# RPL27A – Large ribosomal subunit protein uL15 in Macaca fascicularis

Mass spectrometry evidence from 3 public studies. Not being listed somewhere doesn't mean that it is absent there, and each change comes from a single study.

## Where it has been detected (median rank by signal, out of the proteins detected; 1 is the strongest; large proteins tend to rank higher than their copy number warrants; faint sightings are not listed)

liver — #370 of 4300 (1 study)
spinal cord — #2700 of 5200 (1 study)

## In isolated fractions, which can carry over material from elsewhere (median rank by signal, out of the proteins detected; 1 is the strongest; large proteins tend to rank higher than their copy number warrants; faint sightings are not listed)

cerebral cortex, synaptosomes — #940 of 7900 (1 study)